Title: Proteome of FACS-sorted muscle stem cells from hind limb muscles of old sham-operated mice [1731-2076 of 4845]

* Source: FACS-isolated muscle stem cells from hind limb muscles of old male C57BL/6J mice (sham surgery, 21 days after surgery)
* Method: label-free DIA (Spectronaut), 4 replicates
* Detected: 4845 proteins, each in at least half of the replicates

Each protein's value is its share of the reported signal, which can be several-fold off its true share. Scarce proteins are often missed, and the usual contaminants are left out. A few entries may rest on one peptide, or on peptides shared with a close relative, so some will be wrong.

Titin (Ttn) [A2ASS6]: 83 ppm; Mitochondrial-processing peptidase subunit alpha (Pmpca) [Q9DC61]: 83 ppm; Protein FAM136A (Fam136a) [Q9CR98]: 83 ppm; Peptide-N(4)-(N-acetyl-beta-glucosaminyl)asparagine amidase (Ngly1) [Q9JI78]: 83 ppm; Misshapen-like kinase 1 (Mink1) [Q9JM52]: 83 ppm; Transducin-like enhancer protein 3 (Tle3) [Q08122]: 83 ppm; Syntaxin-binding protein 1 (Stxbp1) [O08599]: 83 ppm; Lysocardiolipin acyltransferase 1 (Lclat1) [Q3UN02]: 82 ppm; 3-hydroxyisobutyryl-CoA hydrolase, mitochondrial (Hibch) [Q8QZS1]: 82 ppm.
Saccharopine dehydrogenase-like oxidoreductase (Sccpdh) [Q8R127]: 82 ppm; Developmentally-regulated GTP-binding protein 2 (Drg2) [Q9QXB9]: 82 ppm; Glucocorticoid receptor (Nr3c1) [P06537]: 82 ppm; Rho-associated protein kinase 2 (Rock2) [P70336]: 82 ppm; Coronin-7 (Coro7) [Q9D2V7]: 82 ppm; Sorting nexin-9 (Snx9) [Q91VH2]: 82 ppm; THO complex subunit 1 (Thoc1) [Q8R3N6]: 82 ppm; Protein-L-isoaspartate(D-aspartate) O-methyltransferase (Pcmt1) [P23506]: 82 ppm; Tyrosine-protein phosphatase non-receptor type 11 (Ptpn11) [P35235]: 82 ppm.
Leucine-rich repeat-containing protein 59 (Lrrc59) [Q922Q8]: 82 ppm; Stomatin (Stom) [P54116]: 82 ppm; [Pyruvate dehydrogenase [acetyl-transferring]]-phosphatase 1, mitochondrial (Pdp1) [Q3UV70]: 82 ppm; U3 small nucleolar RNA-associated protein 18 homolog (Utp18) [Q5SSI6]: 81 ppm; Striatin-3 (Strn3) [Q9ERG2]: 81 ppm; Pinin (Pnn) [O35691]: 81 ppm; Cystin-1 (Cys1) [Q8R4T1]: 81 ppm; Cysteine and glycine-rich protein 2 (Csrp2) [P97314]: 81 ppm; N-acylneuraminate cytidylyltransferase (Cmas) [Q99KK2]: 81 ppm.
Syntaxin-7 (Stx7) [O70439]: 81 ppm; Synaptotagmin-5 (Syt5) [Q9R0N5]: 81 ppm, seen in 3 of 4; Catalase (Cat) [P24270]: 81 ppm; Uncharacterized protein C19orf47 homolog (Q8R3Y5): 81 ppm; Nuclear pore complex protein Nup214 (Nup214) [Q80U93]: 81 ppm; Zinc fingers and homeoboxes protein 2 (Zhx2) [Q8C0C0]: 81 ppm; Interferon-induced transmembrane protein 2 (Ifitm2) [Q99J93]: 81 ppm; Transmembrane emp24 domain-containing protein 5 (Tmed5) [Q9CXE7]: 81 ppm; FUN14 domain-containing protein 2 (Fundc2) [Q9D6K8]: 81 ppm.
Programmed cell death protein 5 (Pdcd5) [P56812]: 81 ppm; Transmembrane protein 33 (Tmem33) [Q9CR67]: 81 ppm; Septin-10 (Septin10) [Q8C650]: 80 ppm; Ribosome-releasing factor 2, mitochondrial (Gfm2) [Q8R2Q4]: 80 ppm; Nucleoporin NUP35 (Nup35) [Q8R4R6]: 80 ppm; Probable aminopeptidase NPEPL1 (Npepl1) [Q6NSR8]: 80 ppm; Dolichol-phosphate mannosyltransferase subunit 3 (Dpm3) [Q9D1Q4]: 80 ppm; Nucleolysin TIAR (Tial1) [P70318]: 80 ppm; CYFIP-related Rac1 interactor A (Cyria) [Q8BHZ0]: 80 ppm.
ATP-dependent 6-phosphofructokinase, liver type (Pfkl) [P12382]: 80 ppm; V-type proton ATPase subunit d 1 (Atp6v0d1) [P51863]: 80 ppm; Mini-chromosome maintenance complex-binding protein (Mcmbp) [Q8R3C0]: 80 ppm; Very-long-chain (3R)-3-hydroxyacyl-CoA dehydratase 3 (Hacd3) [Q8K2C9]: 80 ppm; TRPM8 channel-associated factor 2 (Tcaf2) [Q921K8]: 80 ppm; Chromodomain-helicase-DNA-binding protein 4 (Chd4) [Q6PDQ2]: 80 ppm; Cap-specific mRNA (nucleoside-2'-O-)-methyltransferase 1 (Cmtr1) [Q9DBC3]: 79 ppm; Rho guanine nucleotide exchange factor 17 (Arhgef17) [Q80U35]: 79 ppm; Transmembrane protein 14C (Tmem14c) [Q9CQN6]: 79 ppm.
Lipid droplet-regulating VLDL assembly factor AUP1 (Aup1) [P70295]: 79 ppm; Purine nucleoside phosphorylase (Pnp) [P23492]: 79 ppm; Acylamino-acid-releasing enzyme (Apeh) [Q8R146]: 79 ppm; Protein transport protein Sec31A (Sec31a) [Q3UPL0]: 79 ppm; Ribosyldihydronicotinamide dehydrogenase [quinone] (Nqo2) [Q9JI75]: 79 ppm; Isoaspartyl peptidase/L-asparaginase (Asrgl1) [Q8C0M9]: 79 ppm; Eukaryotic translation initiation factor 4E (Eif4e) [P63073]: 79 ppm; Citramalyl-CoA lyase, mitochondrial (Clybl) [Q8R4N0]: 79 ppm; Translocation protein SEC63 homolog (Sec63) [Q8VHE0]: 79 ppm.
Gamma-aminobutyric acid receptor-associated protein-like 2 (Gabarapl2) [P60521]: 79 ppm; UAP56-interacting factor (Fyttd1) [Q91Z49]: 79 ppm; Cold shock domain-containing protein E1 (Csde1) [Q91W50]: 79 ppm; Prefoldin subunit 6 (Pfdn6) [Q03958]: 79 ppm; DnaJ homolog subfamily B member 6 (Dnajb6) [O54946]: 78 ppm; Sentrin-specific protease 7 (Senp7) [Q8BUH8]: 78 ppm; Importin-7 (Ipo7) [Q9EPL8]: 78 ppm; [Pyruvate dehydrogenase (acetyl-transferring)] kinase isozyme 1, mitochondrial (Pdk1) [Q8BFP9]: 78 ppm; AP-1 complex subunit beta-1 (Ap1b1) [O35643]: 78 ppm.
Nitric oxide synthase-interacting protein (Nosip) [Q9D6T0]: 78 ppm; CB1 cannabinoid receptor-interacting protein 1 (Cnrip1) [Q5M8N0]: 78 ppm; Serine-threonine kinase receptor-associated protein (Strap) [Q9Z1Z2]: 78 ppm; Ethylmalonyl-CoA decarboxylase (Echdc1) [Q9D9V3]: 78 ppm, seen in 3 of 4; Hypoxanthine-guanine phosphoribosyltransferase (Hprt1) [P00493]: 78 ppm; Eukaryotic translation initiation factor 3 subunit F (Eif3f) [Q9DCH4]: 78 ppm; Zinc finger Ran-binding domain-containing protein 2 (Zranb2) [Q9R020]: 78 ppm; LIM domain-containing protein 1 (Limd1) [Q9QXD8]: 78 ppm; Adenosine 5'-monophosphoramidase HINT2 (Hint2) [Q9D0S9]: 78 ppm.
U6 snRNA-associated Sm-like protein LSm4 (Lsm4) [Q9QXA5]: 78 ppm; Perilipin-3 (Plin3) [Q9DBG5]: 78 ppm; Myeloid cell nuclear differentiation antigen-like protein (Mndal) [D0QMC3]: 77 ppm; Dynein light chain roadblock-type 1 (Dynlrb1) [P62627]: 77 ppm; Nesprin-2 (Syne2) [Q6ZWQ0]: 77 ppm; Treacle protein (Tcof1) [O08784]: 77 ppm; mRNA cap guanine-N(7) methyltransferase (Rnmt) [Q9D0L8]: 77 ppm; Troponin C, skeletal muscle (Tnnc2) [P20801]: 77 ppm; Transcription factor MafG (Mafg) [O54790]: 77 ppm.
Ankyrin-2 (Ank2) [Q8C8R3]: 77 ppm; Bromodomain-containing protein 4 (Brd4) [Q9ESU6]: 77 ppm; Calcium-regulated heat stable protein 1 (Carhsp1) [Q9CR86]: 77 ppm; Dephospho-CoA kinase domain-containing protein (Dcakd) [Q8BHC4]: 77 ppm; Oligoribonuclease, mitochondrial (Rexo2) [Q9D8S4]: 76 ppm; Tight junction protein 1 (Tjp1) [P39447]: 76 ppm; Drebrin-like protein (Dbnl) [Q62418]: 76 ppm; Integrin-linked kinase-associated serine/threonine phosphatase 2C (Ilkap) [Q8R0F6]: 76 ppm; Importin-5 (Ipo5) [Q8BKC5]: 76 ppm.
Rho guanine nucleotide exchange factor 2 (Arhgef2) [Q60875]: 76 ppm; Phospholipid scramblase 3 (Plscr3) [Q9JIZ9]: 76 ppm; Peptidyl-prolyl cis-trans isomerase FKBP10 (Fkbp10) [Q61576]: 76 ppm; 1,5-anhydro-D-fructose reductase (Akr1e2) [Q9DCT1]: 76 ppm; Ubiquitin-like protein 5 (Ubl5) [Q9EPV8]: 76 ppm; Neutral cholesterol ester hydrolase 1 (Nceh1) [Q8BLF1]: 76 ppm; Adaptin ear-binding coat-associated protein 2 (Necap2) [Q9D1J1]: 76 ppm; Peptidyl-prolyl cis-trans isomerase-like 1 (Ppil1) [Q9D0W5]: 76 ppm; Metaxin-1 (Mtx1) [P47802]: 76 ppm.
Beta-1,3-glucosyltransferase (B3glct) [Q8BHT6]: 76 ppm; Splicing factor 3B subunit 5 (Sf3b5) [Q923D4]: 75 ppm; Phosphatidylglycerophosphatase and protein-tyrosine phosphatase 1 (Ptpmt1) [Q66GT5]: 75 ppm; Antiviral innate immune response receptor RIG-I (Rigi) [Q6Q899]: 75 ppm; Transmembrane protein 205 (Tmem205) [Q91XE8]: 75 ppm; Armadillo-like helical domain-containing protein 3 (Armh3) [Q6PD19]: 75 ppm; Protein Niban 2 (Niban2) [Q8R1F1]: 75 ppm; Nuclear pore complex protein Nup107 (Nup107) [Q8BH74]: 75 ppm; Cadherin-15 (Cdh15) [P33146]: 75 ppm.
Isochorismatase domain-containing protein 1 (Isoc1) [Q91V64]: 75 ppm; Ataxin-10 (Atxn10) [P28658]: 75 ppm; eIF5-mimic protein 2 (Bzw1) [Q9CQC6]: 75 ppm; Paired amphipathic helix protein Sin3a (Sin3a) [Q60520]: 75 ppm; Alpha-endosulfine (Ensa) [P60840]: 74 ppm; Dynein axonemal heavy chain 5 (Dnah5) [Q8VHE6]: 74 ppm; Very-long-chain (3R)-3-hydroxyacyl-CoA dehydratase 2 (Hacd2) [Q9D3B1]: 74 ppm; RNA polymerase II-associated factor 1 homolog (Paf1) [Q8K2T8]: 74 ppm; CREB3 regulatory factor (Crebrf) [Q8CDG5]: 74 ppm, seen in 3 of 4.
Dynactin subunit 3 (Dctn3) [Q9Z0Y1]: 74 ppm; Flotillin-1 (Flot1) [O08917]: 74 ppm; Replication protein A 32 kDa subunit (Rpa2) [Q62193]: 74 ppm; Argininosuccinate lyase (Asl) [Q91YI0]: 74 ppm; Protein AATF (Aatf) [Q9JKX4]: 74 ppm; Lysine-specific demethylase PHF2 (Phf2) [Q9WTU0]: 74 ppm; Calponin-2 (Cnn2) [Q08093]: 74 ppm; Transmembrane protein 254 (Tmem254) [P0DN89]: 74 ppm; YTH domain-containing family protein 3 (Ythdf3) [Q8BYK6]: 74 ppm.
Nuclear RNA export factor 1 (Nxf1) [Q99JX7]: 74 ppm; Nuclear pore membrane glycoprotein 210 (Nup210) [Q9QY81]: 74 ppm; Splicing factor C9orf78 homolog (Q3TQI7): 74 ppm; Nck-associated protein 1 (Nckap1) [P28660]: 74 ppm; Twinfilin-2 (Twf2) [Q9Z0P5]: 74 ppm; 17S U2 SnRNP complex component HTATSF1 (Htatsf1) [Q8BGC0]: 74 ppm; Leucine-rich PPR motif-containing protein, mitochondrial (Lrpprc) [Q6PB66]: 74 ppm; NADH dehydrogenase [ubiquinone] 1 beta subcomplex subunit 1 (Ndufb1) [P0DN34]: 74 ppm; Sec1 family domain-containing protein 1 (Scfd1) [Q8BRF7]: 74 ppm.
Glycerol-3-phosphate dehydrogenase, mitochondrial (Gpd2) [Q64521]: 74 ppm; NADH-ubiquinone oxidoreductase chain 5 (Mtnd5) [P03921]: 73 ppm; F-box-like/WD repeat-containing protein TBL1XR1 (Tbl1xr1) [Q8BHJ5]: 73 ppm; Methyltransferase-like 26 (Mettl26) [Q9DCS2]: 73 ppm; Serum paraoxonase/lactonase 3 (Pon3) [Q62087]: 73 ppm; Mitochondrial carrier homolog 1 (Mtch1) [Q791T5]: 73 ppm; ERO1-like protein alpha (Ero1a) [Q8R180]: 73 ppm; Rho GTPase-activating protein 24 (Arhgap24) [Q8C4V1]: 73 ppm; N-acetylgalactosamine kinase (Galk2) [Q68FH4]: 73 ppm.
Nuclear pore complex protein Nup98-Nup96 (Nup98) [Q6PFD9]: 73 ppm; Glutathione S-transferase 3, mitochondrial (Mgst3) [Q9CPU4]: 73 ppm; Structural maintenance of chromosomes flexible hinge domain-containing protein 1 (Smchd1) [Q6P5D8]: 73 ppm; Histone H2B type 2-B (H2bc18) [Q64525]: 73 ppm; Nucleoporin p58/p45 (Nup58) [Q8R332]: 73 ppm; (3R)-3-hydroxyacyl-CoA dehydrogenase (Hsd17b8) [P50171]: 73 ppm; 5'-nucleotidase domain-containing protein 1 (Nt5dc1) [Q8C5P5]: 72 ppm; Eukaryotic translation initiation factor 2 subunit 3, X-linked (Eif2s3x) [Q9Z0N1]: 72 ppm; Casein kinase II subunit beta (Csnk2b) [P67871]: 72 ppm.
Metastasis-associated protein MTA3 (Mta3) [Q924K8]: 72 ppm; Methyl-CpG-binding domain protein 2 (Mbd2) [Q9Z2E1]: 72 ppm; Arpin (Arpin) [Q9D0A3]: 72 ppm; COUP transcription factor 2 (Nr2f2) [P43135]: 72 ppm; Nuclear autoantigenic sperm protein (Nasp) [Q99MD9]: 72 ppm; BolA-like protein 1 (Bola1) [Q9D8S9]: 72 ppm; Translocon-associated protein subunit delta (Ssr4) [Q62186]: 72 ppm; ER membrane protein complex subunit 1 (Emc1) [Q8C7X2]: 72 ppm; Nuclear transcription factor Y subunit gamma (Nfyc) [P70353]: 72 ppm.
Syntaxin-4 (Stx4) [P70452]: 72 ppm; PDZ and LIM domain protein 5 (Pdlim5) [Q8CI51]: 72 ppm; Syntaxin-binding protein 3 (Stxbp3) [Q60770]: 72 ppm; Polyribonucleotide nucleotidyltransferase 1, mitochondrial (Pnpt1) [Q8K1R3]: 72 ppm; Serine/threonine-protein phosphatase CPPED1 (Cpped1) [Q8BFS6]: 72 ppm; Cullin-associated NEDD8-dissociated protein 2 (Cand2) [Q6ZQ73]: 72 ppm; Programmed cell death protein 6 (Pdcd6) [P12815]: 72 ppm; Nuclear pore complex protein Nup160 (Nup160) [Q9Z0W3]: 72 ppm; Alpha-crystallin B chain (Cryab) [P23927]: 72 ppm.
NADH dehydrogenase [ubiquinone] iron-sulfur protein 8, mitochondrial (Ndufs8) [Q8K3J1]: 71 ppm; A-kinase anchor protein 8 (Akap8) [Q9DBR0]: 71 ppm; Myc box-dependent-interacting protein 1 (Bin1) [O08539]: 71 ppm; CXXC motif containing zinc binding protein (Czib) [Q8BHG2]: 71 ppm; cAMP-regulated phosphoprotein 19 (Arpp19) [P56212]: 71 ppm; TBC1 domain family member 1 (Tbc1d1) [Q60949]: 71 ppm; Mitochondrial inner membrane m-AAA protease component AFG3L2 (Afg3l2) [Q8JZQ2]: 71 ppm; CUGBP Elav-like family member 1 (Celf1) [P28659]: 71 ppm; Protein dpy-30 homolog (Dpy30) [Q99LT0]: 71 ppm.
ADP-ribosylation factor GTPase-activating protein 2 (Arfgap2) [Q99K28]: 71 ppm; ER membrane protein complex subunit 8 (Emc8) [O70378]: 71 ppm; Cohesin subunit SA-2 (Stag2) [O35638]: 71 ppm; Surfeit locus protein 4 (Surf4) [Q64310]: 71 ppm; UDP-N-acetylglucosamine--peptide N-acetylglucosaminyltransferase 110 kDa subunit (Ogt) [Q8CGY8]: 71 ppm; Calcium uniporter protein, mitochondrial (Mcu) [Q3UMR5]: 71 ppm; GTP-binding protein 4 (Gtpbp4) [Q99ME9]: 71 ppm; Tubulin alpha-4A chain (Tuba4a) [P68368]: 71 ppm; Protein NipSnap homolog 1 (Nipsnap1) [O55125]: 71 ppm.
Proteasome subunit beta type-8 (Psmb8) [P28063]: 71 ppm; Secretory carrier-associated membrane protein 4 (Scamp4) [Q9JKV5]: 71 ppm; Protein disulfide-isomerase TMX3 (Tmx3) [Q8BXZ1]: 71 ppm; Transcription elongation regulator 1 (Tcerg1) [Q8CGF7]: 70 ppm; Glutamate--cysteine ligase catalytic subunit (Gclc) [P97494]: 70 ppm; Mitochondrial import receptor subunit TOM40 homolog (Tomm40) [Q9QYA2]: 70 ppm; Delta-aminolevulinic acid dehydratase (Alad) [P10518]: 70 ppm; 26S proteasome regulatory subunit 10B (Psmc6) [P62334]: 70 ppm; Cullin-1 (Cul1) [Q9WTX6]: 70 ppm.
Hypermethylated in cancer 1 protein (Hic1) [Q9R1Y5]: 70 ppm; AP-3 complex subunit beta-1 (Ap3b1) [Q9Z1T1]: 70 ppm; Transcription and mRNA export factor ENY2 (Eny2) [Q9JIX0]: 70 ppm; Endophilin-B1 (Sh3glb1) [Q9JK48]: 70 ppm; Protein SEC13 homolog (Sec13) [Q9D1M0]: 70 ppm; Mitochondrial pyruvate carrier 2 (Mpc2) [Q9D023]: 70 ppm; Lactadherin (Mfge8) [P21956]: 70 ppm; mRNA-capping enzyme (Rngtt) [O55236]: 70 ppm; Zinc finger CCCH domain-containing protein 4 (Zc3h4) [Q6ZPZ3]: 70 ppm.
Splicing factor 3B subunit 4 (Sf3b4) [Q8QZY9]: 70 ppm; Translocon-associated protein subunit gamma (Ssr3) [Q9DCF9]: 70 ppm; Protein LZIC (Lzic) [Q8K3C3]: 70 ppm; Calcium/calmodulin-dependent protein kinase type II subunit beta (Camk2b) [P28652]: 70 ppm; Cysteine sulfinic acid decarboxylase (Csad) [Q9DBE0]: 70 ppm; Vacuolar protein sorting-associated protein 4A (Vps4a) [Q8VEJ9]: 70 ppm; Heat shock 70 kDa protein 4L (Hspa4l) [P48722]: 70 ppm; Tubulin-folding cofactor B (Tbcb) [Q9D1E6]: 69 ppm; Surfeit locus protein 2 (Surf2) [P09926]: 69 ppm.
Ras-related protein Rab-13 (Rab13) [Q9DD03]: 69 ppm; mRNA export factor (Rae1) [Q8C570]: 69 ppm; Neurolysin, mitochondrial (Nln) [Q91YP2]: 69 ppm; Nuclear pore complex protein Nup54 (Nup54) [Q8BTS4]: 69 ppm; Alpha-sarcoglycan (Sgca) [P82350]: 69 ppm; Polyhomeotic-like protein 3 (Phc3) [Q8CHP6]: 69 ppm; Maleylacetoacetate isomerase (Gstz1) [Q9WVL0]: 69 ppm; COP9 signalosome complex subunit 8 (Cops8) [Q8VBV7]: 69 ppm; ATPase GET3 (Get3) [O54984]: 69 ppm.
Chloride channel CLIC-like protein 1 (Clcc1) [Q99LI2]: 69 ppm; DnaJ homolog subfamily C member 10 (Dnajc10) [Q9DC23]: 69 ppm; Somatomedin-B and thrombospondin type-1 domain-containing protein (Sbspon) [Q3UPR9]: 69 ppm; Ubiquitin-associated protein 2-like (Ubap2l) [Q80X50]: 69 ppm; Troponin I, fast skeletal muscle (Tnni2) [P13412]: 69 ppm; Tyrosine-protein kinase Fyn (Fyn/Yes1) [P39688]: 69 ppm; Multifunctional protein CAD (Cad) [B2RQC6]: 69 ppm; Metaxin-2 (Mtx2) [O88441]: 69 ppm; Anoctamin-1 (Ano1) [Q8BHY3]: 69 ppm.
Acireductone dioxygenase (Adi1) [Q99JT9]: 69 ppm; Cell division cycle protein 16 homolog (Cdc16) [Q8R349]: 69 ppm; Golgi resident protein GCP60 (Acbd3) [Q8BMP6]: 68 ppm; CD2 antigen cytoplasmic tail-binding protein 2 (Cd2bp2) [Q9CWK3]: 68 ppm; Protein phosphatase 1B (Ppm1b) [P36993]: 68 ppm; Glycogenin-1 (Gyg1) [Q9R062]: 68 ppm; ADP-ribosylation factor-like protein 6-interacting protein 6 (Arl6ip6) [Q8BH07]: 68 ppm; Alpha-ketoglutarate dehydrogenase component 4 (Kgd4) [Q9CQX8]: 68 ppm; Ankyrin-3 (Ank3) [G5E8K5]: 68 ppm.
Histone H3.3C (H3-5/H3-3a) [P02301]: 68 ppm; Ras-related protein Rab-35 (Rab35) [Q6PHN9]: 68 ppm; IgE-binding protein (Iap) [P03975]: 68 ppm; Microfibrillar-associated protein 1 (Mfap1) [Q9CQU1]: 68 ppm; NADH dehydrogenase [ubiquinone] 1 beta subcomplex subunit 10 (Ndufb10) [Q9DCS9]: 68 ppm; Serine/threonine-protein phosphatase 2A catalytic subunit beta isoform (Ppp2cb) [P62715]: 68 ppm; ER membrane protein complex subunit 4 (Emc4) [Q9CZX9]: 68 ppm; Huntingtin-interacting protein 1 (Hip1) [Q8VD75]: 68 ppm; Nuclear pore complex protein Nup88 (Nup88) [Q8CEC0]: 68 ppm.
Aldehyde dehydrogenase family 3 member B1 (Aldh3b1) [Q80VQ0]: 68 ppm; Beta-catenin-like protein 1 (Ctnnbl1) [Q9CWL8]: 68 ppm; Protein PRRC2C (Prrc2c) [Q3TLH4]: 68 ppm; Actin nucleation-promoting factor WASL (Wasl) [Q91YD9]: 68 ppm; Angiotensin-converting enzyme (Ace) [P09470]: 68 ppm; Methylosome subunit pICln (Clns1a) [Q61189]: 68 ppm; PRKC apoptosis WT1 regulator protein (Pawr) [Q925B0]: 68 ppm; Nidogen-2 (Nid2) [O88322]: 68 ppm; General vesicular transport factor p115 (Uso1) [Q9Z1Z0]: 67 ppm.
Acyl-protein thioesterase 2 (Lypla2) [Q9WTL7]: 67 ppm; Mitochondrial import inner membrane translocase subunit Tim17-B (Timm17b) [Q9Z0V7]: 67 ppm; BRO1 domain-containing protein BROX (Brox) [Q8K2Q7]: 67 ppm; Carboxylesterase 1D (Ces1d) [Q8VCT4]: 67 ppm; Desmocollin-2 (Dsc2) [P55292]: 67 ppm; Charged multivesicular body protein 1a (Chmp1a) [Q921W0]: 67 ppm; Peptidyl-prolyl cis-trans isomerase FKBP1B (Fkbp1b) [Q9Z2I2]: 67 ppm, seen in 3 of 4; Protein RER1 (Rer1) [Q9CQU3]: 67 ppm; Exosome complex component RRP46 (Exosc5) [Q9CRA8]: 67 ppm.
60S ribosome subunit biogenesis protein NIP7 homolog (Nip7) [Q9CXK8]: 67 ppm; Putative peptidyl-tRNA hydrolase PTRHD1 (Ptrhd1) [D3Z4S3]: 67 ppm; Disks large homolog 3 (Dlg3) [P70175]: 67 ppm; Aminoacylase-1 (Acy1) [Q99JW2]: 67 ppm; N-acyl-aromatic-L-amino acid amidohydrolase (carboxylate-forming) (Acy3) [Q91XE4]: 67 ppm; Osteoclast-stimulating factor 1 (Ostf1) [Q62422]: 67 ppm; Thioredoxin reductase 3 (Txnrd3) [Q99MD6]: 67 ppm; SWI/SNF-related matrix-associated actin-dependent regulator of chromatin subfamily D member 3 (Smarcd3) [Q6P9Z1]: 67 ppm; Probable rRNA-processing protein EBP2 (Ebna1bp2) [Q9D903]: 67 ppm.
Fatty acid-binding protein 5 (Fabp5) [Q05816]: 67 ppm; DCC-interacting protein 13-alpha (Appl1) [Q8K3H0]: 67 ppm; Survival of motor neuron-related-splicing factor 30 (Smndc1) [Q8BGT7]: 67 ppm; Troponin T, fast skeletal muscle (Tnnt3) [Q9QZ47]: 67 ppm; Alpha-N-acetylgalactosaminidase (Naga) [Q9QWR8]: 66 ppm; Exportin-7 (Xpo7) [Q9EPK7]: 66 ppm; Trans-L-3-hydroxyproline dehydratase (L3hypdh) [Q9CXA2]: 66 ppm; DnaJ homolog subfamily A member 1 (Dnaja1) [P63037]: 66 ppm; Ragulator complex protein LAMTOR1 (Lamtor1) [Q9CQ22]: 66 ppm.
BolA-like protein 2 (Bola2) [Q8BGS2]: 66 ppm; RNA binding protein fox-1 homolog 2 (Rbfox2) [Q8BP71]: 66 ppm; Poly(A)-specific ribonuclease PARN (Parn) [Q8VDG3]: 66 ppm; H-2 class I histocompatibility antigen, D-B alpha chain (H2-D1) [P01899]: 66 ppm; NPC intracellular cholesterol transporter 2 (Npc2) [Q9Z0J0]: 66 ppm; Lysosomal phospholipase A and acyltransferase (Pla2g15) [Q8VEB4]: 66 ppm; Protein phosphatase 3 catalytic subunit alpha (Ppp3ca) [P63328]: 66 ppm; Centrin-2 (Cetn2) [Q9R1K9]: 66 ppm; Periaxin (Prx) [O55103]: 66 ppm.
Plexin-B2 (Plxnb2) [B2RXS4]: 66 ppm; Iron-sulfur cluster assembly enzyme ISCU (Iscu) [Q9D7P6]: 66 ppm; Target of EGR1 protein 1 (Toe1) [Q9D2E2]: 66 ppm; THO complex subunit 2 (Thoc2) [B1AZI6]: 66 ppm; Uroporphyrinogen decarboxylase (Urod) [P70697]: 66 ppm; Zinc finger CCCH domain-containing protein 11A (Zc3h11a) [Q6NZF1]: 66 ppm; Ras-related protein Rab-34 (Rab34) [Q64008]: 66 ppm; Zinc finger protein ubi-d4 (Dpf2) [Q61103]: 65 ppm; Rho GTPase-activating protein 10 (Arhgap10) [Q6Y5D8]: 65 ppm.
CD44 antigen (Cd44) [P15379]: 65 ppm; YLP motif-containing protein 1 (Ylpm1) [Q9R0I7]: 65 ppm; Sarcoplasmic/endoplasmic reticulum calcium ATPase 3 (Atp2a3) [Q64518]: 65 ppm; 1-phosphatidylinositol 4,5-bisphosphate phosphodiesterase delta-1 (Plcd1) [Q8R3B1]: 65 ppm; Exosome complex component MTR3 (Exosc6) [Q8BTW3]: 65 ppm; Synaptosomal-associated protein 23 (Snap23) [O09044]: 65 ppm; Transcription elongation factor SPT5 (Supt5h) [O55201]: 65 ppm; NADH-cytochrome b5 reductase 1 (Cyb5r1) [Q9DB73]: 65 ppm; Peptidyl-prolyl cis-trans isomerase FKBP9 (Fkbp9) [Q9Z247]: 65 ppm.
Succinate dehydrogenase [ubiquinone] cytochrome b small subunit, mitochondrial (Sdhd) [Q9CXV1]: 65 ppm; Rho-associated protein kinase 1 (Rock1) [P70335]: 65 ppm; Nurim (Nrm) [Q8VC65]: 64 ppm; 5'-AMP-activated protein kinase catalytic subunit alpha-1 (Prkaa1) [Q5EG47]: 64 ppm; Selenocysteine-specific elongation factor (Eefsec) [Q9JHW4]: 64 ppm; ADP-dependent glucokinase (Adpgk) [Q8VDL4]: 64 ppm; p21-activated protein kinase-interacting protein 1 (Pak1ip1) [Q9DCE5]: 64 ppm; RNA-binding protein with multiple splicing (Rbpms) [Q9WVB0]: 64 ppm; Dehydrogenase/reductase SDR family member 6 (Bdh2) [Q8JZV9]: 64 ppm.
PTB domain-containing engulfment adapter protein 1 (Gulp1) [Q8K2A1]: 64 ppm; Large ribosomal subunit protein bL28m (Mrpl28) [Q9D1B9]: 64 ppm; Septin-6 (Septin6) [Q9R1T4]: 64 ppm; DnaJ homolog subfamily B member 11 (Dnajb11) [Q99KV1]: 64 ppm; 7-methylguanosine phosphate-specific 5'-nucleotidase (Nt5c3b) [Q3UFY7]: 63 ppm; Farnesyl pyrophosphate synthase (Fdps) [Q920E5]: 63 ppm; Nucleoside diphosphate kinase 3 (Nme3) [Q9WV85]: 63 ppm; Magnesium-dependent phosphatase 1 (Mdp1) [Q9D967]: 63 ppm; Alpha-centractin (Actr1a) [P61164]: 63 ppm.
Indolethylamine N-methyltransferase (Inmt) [P40936]: 63 ppm; Nuclear receptor coactivator 5 (Ncoa5) [Q91W39]: 63 ppm; Plasminogen receptor (KT) (Plgrkt) [Q9D3P8]: 63 ppm; Cleavage stimulation factor subunit 2 (Cstf2) [Q8BIQ5]: 63 ppm.